== Dmel\CG14657, LD28447p in Drosophila melanogaster [Q9VN63] ==

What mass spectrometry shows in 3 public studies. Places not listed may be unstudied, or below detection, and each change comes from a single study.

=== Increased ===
- P. entomophila infection (16 h) vs uninfected — dissected guts of adult female Drosophila melanogaster — 2.5-fold (n=5)
- salm knockdown vs wild type — indirect flight muscles of adult Drosophila melanogaster — 25-fold (n=2)

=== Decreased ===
- RpS3 heterozygous mutant vs wild type — wing imaginal discs of third-instar larvae of Drosophila melanogaster — 1.7-fold (n=3)

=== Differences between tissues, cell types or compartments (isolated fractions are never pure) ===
- jump muscle vs flight muscle — Drosophila melanogaster — 34-fold higher (n=2)